Title: Staphylococcus aureus secA1 (Protein translocase subunit SecA 1) [O06446]

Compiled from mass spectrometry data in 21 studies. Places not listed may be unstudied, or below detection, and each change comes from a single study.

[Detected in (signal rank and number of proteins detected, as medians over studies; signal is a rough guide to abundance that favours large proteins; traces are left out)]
- cultured cells	no. 200 of 1300 (19 studies, middle half 110 to 260)

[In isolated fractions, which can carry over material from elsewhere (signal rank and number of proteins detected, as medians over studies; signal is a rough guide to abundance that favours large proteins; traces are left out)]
- cultured cells, cell surface	no. 110 of 660 (2 studies, 12 to 210)
- cultured cells, cytoplasm	no. 150 of 730 (1 study)

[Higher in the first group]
- 6 µM L15 (5 h) vs DMSO, in Staphylococcus aureus USA300 Lac (JE2) cells: 1.6× (n=4)
- growth on bovine serum vs growth on BHI, in Staphylococcus aureus JE2 (MRSA) cultures grown on agar: 1.9× (n=5)
- growth in milk vs growth on BHI, in Staphylococcus aureus JE2 (MRSA) cultures grown on agar: 1.8× (n=5)

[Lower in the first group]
- 6 h vs 3 h of growth, in secreted proteins from Staphylococcus aureus USA300 LAC cultures grown in TSB: 2.9× (n=4)
- 16 h vs 3 h of growth, in secreted proteins from Staphylococcus aureus USA300 LAC cultures grown in TSB: 2.9× (n=4)